ELAV-like protein 1 (ELAVL1) in Homo sapiens [Q15717] (entries 1 to 283 of 1134)

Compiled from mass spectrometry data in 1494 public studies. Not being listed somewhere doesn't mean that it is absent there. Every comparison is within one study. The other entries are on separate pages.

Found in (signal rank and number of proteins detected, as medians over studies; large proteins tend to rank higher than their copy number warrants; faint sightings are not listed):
* Flp-In T-REx 293 cells | rank 50 of 8300 (1 study)
* Merkel cell carcinoma xenograft tumor (Homo sapiens with Mus musculus) | rank 120 of 11000 (1 study)
* pancreatic cancer cells | rank 130 of 6300 (3 studies, 130 to 700)
* KYSE-270 cells | rank 150 of 8300 (1 study)
* PEO1 cells | rank 160 of 6300 (1 study)
* OV231 cells | rank 190 of 7200 (1 study)
* Flp-In 293 cells | rank 220 of 7700 (1 study)
* HEK293 Flp-In cells | rank 230 of 8400 (1 study)
* medulloblastoma tumor | rank 230 of 8300 (1 study)
* EA.hy926 cells | rank 230 of 7900 (2 studies, 150 to 320)
* 1411H cells | rank 120 of 2100 (1 study)
* differentiated neurons | rank 150 of 3200 (1 study)
* MD55A3 cells | rank 240 of 7700 (1 study)
* neuroepithelial stem cells | rank 170 of 3200 (1 study)
* MFM223 and MDA-MB-231 cells | rank 250 of 6900 (1 study)
* dentate gyrus | rank 210 of 4900 (1 study)
* iPSC-derived dopaminergic neurons | rank 280 of 8800 (1 study)
* ventricular zone | rank 150 of 2600 (1 study)
* neural stem cells | rank 280 of 8400 (2 studies, 270 to 280)
* cortical plate | rank 160 of 2600 (1 study)
* skeletal muscle organoids | rank 94 of 920 (1 study)
* CD8+ CAR-T cells | rank 250 of 6400 (1 study)
* NCI-H292 cells | rank 250 of 6000 (1 study)
* OVCAR-3 cells | rank 280 of 7300 (3 studies, 230 to 460)
* iPSC-derived podocytes | rank 190 of 3400 (1 study)
* SK-MEL-147 cells | rank 300 of 8000 (1 study)
* T-REx-293 cells | rank 280 of 7100 (2 studies, 270 to 290)
* spleen | rank 190 of 3200 (1 study)
* D283 Med cells | rank 330 of 9600 (1 study)
* T-ALL cells | rank 240 of 4800 (2 studies, 200 to 280)
* HEK293T cells (Homo sapiens with Severe acute respiratory syndrome coronavirus 2) | rank 250 of 5200 (1 study)
* SET-2 cells | rank 270 of 5900 (1 study)
* A2780 cells | rank 300 of 7300 (3 studies, 190 to 340)
* MOLM-13 cells | rank 250 of 4800 (4 studies, 140 to 530)
* glioma stem cells | rank 300 of 7000 (3 studies, 280 to 350)
* kidney organoids | rank 220 of 3800 (2 studies, 180 to 270)
* PeTa cells | rank 220 of 3700 (1 study)
* OECM-1 cells | rank 300 of 6700 (1 study)
* neurons | rank 280 of 5800 (1 study)
* A431 cells | rank 290 of 6200 (4 studies, 210 to 1000)
* OMM2.3 cells | rank 210 of 3300 (1 study)
* iPSC-derived cardiac cells | rank 310 of 6800 (1 study)
* kidney tubules | rank 270 of 5000 (1 study)
* CD4+ CAR-T cells | rank 270 of 5100 (1 study)
* HBLAK cells | rank 190 of 2400 (1 study)
* RD cells | rank 340 of 7700 (2 studies, 300 to 380)
* 1321N1 cells | rank 400 of 11000 (1 study)
* VL-17A cells | rank 300 of 6100 (1 study)
* hematopoietic stem cells | rank 230 of 3500 (1 study)
* JeKo-1 cells | rank 290 of 5500 (1 study)
* diffuse intrinsic pontine glioma cells | rank 200 of 2600 (1 study)
* telencephalic organoids | rank 300 of 5900 (1 study)
* UT-7 cells | rank 300 of 5900 (1 study)
* cerebral organoids | rank 300 of 5400 (9 studies, middle half 220 to 330)
* WaGa cells (Homo sapiens with Merkel cell polyomavirus) | rank 260 of 4200 (1 study)
* NCI-H23 cells | rank 300 of 5400 (2 studies, 270 to 330)
* NLF cells | rank 240 of 3600 (1 study)
* brain organoids (Homo sapiens with Oropouche virus) | rank 300 of 5200 (1 study)
* Ewing sarcoma cells | rank 350 of 7300 (1 study)
* LPS141 cells | rank 340 of 6600 (1 study)
* HMy2.C1R cells | rank 370 of 7700 (1 study)
* RH36 cells | rank 270 of 4300 (1 study)
* chronic lymphocytic leukemia cells | rank 260 of 3800 (3 studies, 140 to 310)
* intestine | rank 220 of 2600 (1 study)
* SU.86.86 cells | rank 380 of 7900 (1 study)
* double-positive cells | rank 320 of 5800 (1 study)
* NT2 cells | rank 340 of 6100 (2 studies, 280 to 390)
* MV4-11 cells | rank 340 of 6300 (6 studies, 290 to 450)
* BLM cells | rank 380 of 7700 (1 study)
* medulloblastoma | rank 380 of 7700 (2 studies, 220 to 540)
* trophectoderm-like cells | rank 400 of 8600 (1 study)
* pluripotent stem cells | rank 330 of 5600 (1 study)
* skin tumor | rank 350 of 6500 (1 study)
* induced neurons | rank 330 of 5900 (5 studies, 100 to 760)
* rectal cancer | rank 280 of 4000 (1 study)
* naive T cells | rank 320 of 5400 (1 study)
* jejunal enteroids | rank 360 of 6700 (1 study)
* peripheral blood leukocytes | rank 280 of 4100 (1 study)
* HAP1 cells | rank 370 of 7100 (11 studies, middle half 340 to 530)
* 293T cells (Homo sapiens with Severe acute respiratory syndrome coronavirus 2) | rank 390 of 7600 (1 study)
* colorectal cancer organoids | rank 300 of 4600 (4 studies, 220 to 1400)
* patient-derived glioblastoma cells | rank 290 of 4100 (1 study)
* imBMEP-A cells | rank 270 of 3500 (1 study)
* SKOV3-IP1 cells | rank 360 of 6300 (1 study)
* ERα-CALUX cells | rank 310 of 4700 (1 study)
* SupT1 cells | rank 220 of 2300 (1 study)
* neural progenitor cells | rank 340 of 5700 (5 studies, 190 to 850)
* melanoma tumor | rank 240 of 2700 (1 study)
* HSC-6 cells | rank 260 of 3200 (1 study)
* LUHMES cells | rank 320 of 4700 (2 studies, 270 to 360)
* pluripotent stem cell-derived neurons | rank 290 of 4100 (1 study)
* LGG275 astrocytoma cells | rank 340 of 5300 (1 study)
* iPSC-derived midbrain progenitor cells | rank 380 of 6700 (1 study)
* LS180 cells | rank 490 of 11000 (1 study)
* OPM-2 cells | rank 420 of 8100 (1 study)
* H1299 cells | rank 400 of 7300 (3 studies, 310 to 1100)
* RT-112 cells | rank 240 of 2600 (2 studies, 92 to 380)
* LP-1 cells | rank 420 of 8100 (1 study)
* NCI-H660 cells | rank 460 of 9500 (1 study)
* OCI-AML2 cells | rank 340 of 5200 (2 studies, 230 to 460)
* brainstem organoids | rank 260 of 3000 (1 study)
* CHLA-266 cells | rank 250 of 2700 (1 study)
* HEK293 cells | rank 350 of 5400 (53 studies, middle half 220 to 510)
* SK-N-SH cells | rank 280 of 3300 (1 study)
* N/TERT-1 keratinocytes | rank 400 of 6900 (1 study)
* neural stem cell spheroids | rank 250 of 2600 (1 study)
* COR-L24 cells | rank 450 of 8500 (1 study)
* H4 cells | rank 350 of 5100 (1 study)
* iPSC-derived neurons | rank 400 of 6800 (6 studies, 190 to 1400)
* SW620 cells | rank 350 of 5000 (6 studies, 270 to 470)
* induced pluripotent stem cells | rank 410 of 7000 (20 studies, middle half 390 to 510)
* acute myeloid leukemia cells | rank 330 of 4300 (1 study)
* Huh7 cells | rank 420 of 6900 (13 studies, middle half 390 to 580)
* HEL92.1.7 cells | rank 380 of 5800 (1 study)
* colorectal adenoma | rank 360 of 5200 (2 studies, 280 to 460)
* A1847 cells | rank 340 of 4400 (1 study)
* 293T cells | rank 380 of 5400 (2 studies, 360 to 390)
* LNCaP AI cells | rank 420 of 6700 (1 study)
* prostate cancer cells | rank 350 of 4500 (4 studies, 220 to 440)
* HK-2 cells | rank 350 of 4600 (2 studies, 200 to 500)
* mobilized peripheral blood CD34+ cells | rank 480 of 8300 (1 study)
* NBL-S cells | rank 330 of 3900 (1 study)
* brain endothelial cells | rank 490 of 8500 (1 study)
* Jurkat cells | rank 410 of 5900 (18 studies, middle half 260 to 470)
* SK-N-SH cells (Homo sapiens with Japanese encephalitis virus) | rank 300 of 3200 (1 study)
* HSMM-C3 cells | rank 340 of 4100 (1 study)
* CD34+ hematopoietic stem/progenitor cells | rank 450 of 7000 (1 study)
* AML cells | rank 410 of 5800 (4 studies, 81 to 1300)
* HEK293T cells | rank 370 of 4700 (50 studies, middle half 250 to 660)
* MEG-01 cells | rank 460 of 7300 (2 studies, 390 to 530)
* lung airway cells | rank 210 of 1500 (1 study)
* Ramos cells | rank 360 of 4500 (5 studies, 270 to 390)
* SK-MEL-28 cells | rank 450 of 7000 (2 studies, 400 to 510)
* SW480 cells | rank 450 of 6700 (8 studies, middle half 370 to 520)
* liver sinusoidal endothelial cells | rank 450 of 6800 (1 study)
* embryonic stem cells | rank 460 of 7100 (6 studies, 150 to 1600)
* lentoid bodies | rank 510 of 8700 (1 study)
* H441 cells | rank 480 of 7600 (3 studies, 400 to 520)
* thymus | rank 300 of 3100 (1 study)
* Burkitt lymphoma tumor | rank 380 of 4900 (1 study)
* NB4 cells | rank 390 of 4900 (2 studies, 380 to 390)
* T24 cells | rank 370 of 4400 (4 studies, 150 to 1100)
* leukemic stem/progenitor cells | rank 490 of 7800 (1 study)
* U1 cells (Homo sapiens with Human immunodeficiency virus 1) | rank 450 of 6400 (1 study)
* SK-N-SH cells (Homo sapiens with West Nile virus) | rank 320 of 3200 (1 study)
* SK-N-BE(2) cells | rank 450 of 6600 (2 studies, 370 to 530)
* MKL-1 cells (Homo sapiens with Merkel cell polyomavirus) | rank 350 of 3900 (1 study)
* OCI-AML5 cells | rank 430 of 5900 (1 study)
* gastric cancer cell lines | rank 490 of 7500 (1 study)
* KG-1a cells | rank 440 of 6000 (1 study)
* KM12C cells | rank 460 of 6800 (1 study)
* SUM159PT cells | rank 420 of 5600 (6 studies, 220 to 1200)
* lung endothelial cells | rank 520 of 8500 (1 study)
* EOL-1 cells | rank 430 of 5900 (1 study)
* Mono-Mac-6 cells | rank 440 of 6000 (1 study)
* memory T cells | rank 420 of 5500 (1 study)
* iPSC-derived cardiomyocyte differentiation culture | rank 380 of 4400 (1 study)
* kidney endothelial cells | rank 530 of 8500 (1 study)
* colon cancer cells | rank 450 of 6100 (1 study)
* cultured cancer cells | rank 520 of 8300 (1 study)
* KM12SM cells | rank 470 of 6700 (1 study)
* BPH1 cells | rank 230 of 1600 (1 study)
* medial ganglionic eminence | rank 160 of 760 (1 study)
* astrocytes (Homo sapiens with Human immunodeficiency virus 1 with Severe acute respiratory syndrome coronavirus 2) | rank 430 of 5600 (1 study)
* Calu-3 cells | rank 500 of 7400 (2 studies, 410 to 590)
* K562 cells | rank 450 of 5900 (24 studies, middle half 290 to 630)
* SaOS-2 cells | rank 430 of 5400 (2 studies, 110 to 750)
* PSN1 cells | rank 550 of 8900 (1 study)
* PC-3 cells | rank 440 of 5800 (10 studies, middle half 390 to 450)
* HBEC3-KT cells | rank 400 of 4600 (1 study)
* low-grade serous ovarian carcinoma cell lines | rank 430 of 5500 (1 study)
* SK-N-BE(2) cells (Homo sapiens with Human alphaherpesvirus 3) | rank 440 of 5600 (1 study)
* Hs 578T cells | rank 440 of 5600 (2 studies, 330 to 550)
* Huh7 cells (Homo sapiens with Severe acute respiratory syndrome coronavirus 2) | rank 450 of 5900 (2 studies, 430 to 480)
* cholangiocytes | rank 510 of 7500 (1 study)
* 22Rv1 cells | rank 420 of 5100 (9 studies, middle half 280 to 740)
* ML-2 cells | rank 450 of 5800 (1 study)
* OV81.2 cells | rank 500 of 7200 (1 study)
* KG-1 cells | rank 460 of 6000 (1 study)
* Expi293F cells | rank 350 of 3400 (1 study)
* DU145 cells | rank 470 of 6200 (2 studies)
* hESC-derived organoids | rank 510 of 7200 (1 study)
* RS4;11 cells | rank 460 of 5800 (1 study)
* VCaP cells | rank 480 of 6300 (2 studies, 470 to 490)
* brain microvascular endothelial cells | rank 420 of 4900 (5 studies, 390 to 670)
* endometrium | rank 380 of 4000 (1 study)
* ChiPS4 cells | rank 380 of 3900 (1 study)
* glioblastoma stem cells | rank 330 of 2900 (2 studies, 260 to 400)
* U937 cells | rank 450 of 5400 (6 studies, 230 to 930)
* prostate cancer organoids | rank 520 of 7100 (1 study)
* SH-SY5Y cells | rank 520 of 7100 (16 studies, middle half 380 to 750)
* SW48 cells | rank 360 of 3400 (1 study)
* naive B cells | rank 350 of 3300 (2 studies, 320 to 390)
* teratoma | rank 360 of 3400 (1 study)
* vertebra bone marrow | rank 460 of 5400 (1 study)
* CD4+ T cells | rank 450 of 5200 (4 studies, 47 to 590)
* DAOY cells | rank 480 of 5900 (2 studies, 290 to 670)
* NCI-H1975 cells | rank 460 of 5500 (2 studies, 330 to 590)
* striatum | rank 180 of 840 (1 study)
* HepG2 cells | rank 480 of 5800 (21 studies, middle half 420 to 700)
* THP-1 cells | rank 420 of 4400 (19 studies, middle half 320 to 540)
* TT cells | rank 560 of 8100 (1 study)
* SEM cells | rank 560 of 8100 (1 study)
* liver endothelial cells | rank 580 of 8400 (1 study)
* A375R cells | rank 470 of 5600 (1 study)
* lung adenocarcinoma cells | rank 480 of 5600 (3 studies, 470 to 2700)
* WM239A cells | rank 540 of 7200 (1 study)
* bone marrow leukemic blasts | rank 300 of 2200 (1 study)
* HUVEC-CS cells | rank 490 of 5900 (1 study)
* LNCaP-abl cells | rank 280 of 1900 (1 study)
* lateral ganglionic eminence | rank 180 of 770 (1 study)
* KM12 cells | rank 480 of 5500 (2 studies, 240 to 710)
* SW1710 cells | rank 320 of 2500 (1 study)
* peripheral blood leukemia cells | rank 490 of 5600 (3 studies, 440 to 520)
* OCI-AML3 cells | rank 430 of 4300 (3 studies, 300 to 490)
* HFF-1 cells (Homo sapiens with Human betaherpesvirus 5) | rank 460 of 5100 (1 study)
* BE(2)-C cells | rank 480 of 5400 (2 studies, 460 to 500)
* MelJuSo cells | rank 460 of 5000 (2 studies, 390 to 540)
* B cells | rank 350 of 2900 (3 studies, 310 to 1400)
* iPSC-derived astrocytes | rank 540 of 6800 (4 studies, 390 to 670)
* SD-1 cells | rank 500 of 5700 (1 study)
* Kasumi-1 cells | rank 440 of 4500 (3 studies, 100 to 1100)
* MM6 cells | rank 510 of 5900 (1 study)
* HT-29 cells | rank 560 of 7100 (6 studies, 380 to 1800)
* BT40 cells | rank 450 of 4600 (1 study)
* Calu-3 cells (Homo sapiens with Severe acute respiratory syndrome coronavirus 2) | rank 570 of 7400 (4 studies, 510 to 1300)
* EGI-1 cells | rank 510 of 5800 (1 study)
* small airway | rank 340 of 2600 (1 study)
* SIG-M5 cells | rank 510 of 5800 (1 study)
* KBM-7 cells | rank 580 of 7500 (1 study)
* PL-21 cells | rank 500 of 5700 (1 study)
* tumor pericytes | rank 500 of 5600 (1 study)
* cardiac endothelial cells | rank 610 of 8400 (1 study)
* A375 cells | rank 500 of 5600 (16 studies, middle half 420 to 560)
* pheochromocytoma cells | rank 400 of 3600 (1 study)
* stem cell-derived cerebral organoids | rank 500 of 5600 (1 study)
* MOLT-4 cells | rank 500 of 5600 (2 studies, 470 to 540)
* NCI-H2030 cells | rank 510 of 5600 (2 studies, 440 to 580)
* blood outgrowth endothelial cells | rank 620 of 8300 (1 study)
* neural retina | rank 190 of 810 (1 study)
* bone marrow | rank 420 of 3800 (2 studies)
* iPSC-derived cardioids | rank 460 of 4600 (1 study)
* MIA PaCa-2 cells | rank 490 of 5200 (12 studies, middle half 370 to 740)
* OE33 cells | rank 460 of 4600 (2 studies, 310 to 620)
* honeycomb cyst airway | rank 410 of 3500 (1 study)
* induced regulatory T cells | rank 400 of 3500 (1 study)
* mammary epithelial and breast cancer cell lines | rank 450 of 4300 (1 study)
* aortic smooth muscle cells | rank 500 of 5300 (1 study)
* thyroid gland | rank 430 of 4000 (3 studies, 350 to 880)
* SKM-1 cells | rank 540 of 6000 (1 study)
* ME-1 cells | rank 520 of 5800 (1 study)
* umbilical vein endothelial cells | rank 440 of 4100 (6 studies, 330 to 820)
* JHOC-5 cells | rank 580 of 6900 (2 studies, 450 to 700)
* T cells | rank 420 of 3700 (7 studies, 370 to 860)
* IGROV1 cells | rank 500 of 5200 (1 study)
* stem cell-derived islets | rank 480 of 4700 (1 study)
* cortical neurons | rank 330 of 2200 (1 study)
* C-28/I2 cells | rank 430 of 3800 (1 study)
* THP-1 cells (Homo sapiens with Semliki Forest virus) | rank 490 of 4900 (1 study)
* H460 cells | rank 490 of 4800 (2 studies, 400 to 580)
* activated CD4+ T cells | rank 420 of 3400 (1 study)
* PLB-985 cells | rank 540 of 5900 (1 study)
* MM.1S cells | rank 530 of 5600 (8 studies, middle half 340 to 620)
* PC-3 and PC-3M cells | rank 360 of 2600 (1 study)
* HT-1080 cells | rank 500 of 5000 (5 studies, 310 to 940)
* AC16 cells | rank 570 of 6500 (2 studies, 490 to 650)
* UM-UC-3 cells | rank 460 of 4100 (2 studies, 440 to 480)
* ABC-1 cells | rank 410 of 3300 (1 study)
* oral squamous cell carcinoma | rank 480 of 4600 (1 study)
* SW1990 cells | rank 600 of 7000 (1 study)
* SK-N-BE(2)-C cells | rank 490 of 4700 (1 study)
* SK-MEL-2 cells | rank 580 of 6600 (1 study)
* A549 cells (Homo sapiens with Influenza A virus) | rank 600 of 7100 (4 studies, 500 to 910)
* MDA-MB-231 cells | rank 480 of 4300 (38 studies, middle half 380 to 690)
* BJ-5ta cells | rank 580 of 6400 (1 study)
* ES-2 cells | rank 500 of 4800 (1 study)
* HEL cells | rank 540 of 5500 (1 study)
* CuFi-5 cells | rank 440 of 3700 (1 study)
* PNT1A cells | rank 530 of 5300 (1 study)
* HGEK-16 gingival keratinocytes | rank 410 of 3100 (1 study)
* 143B cells | rank 490 of 4500 (1 study)
* enteroids | rank 580 of 6300 (1 study)
* MDA-MB-435 cells | rank 330 of 2000 (1 study)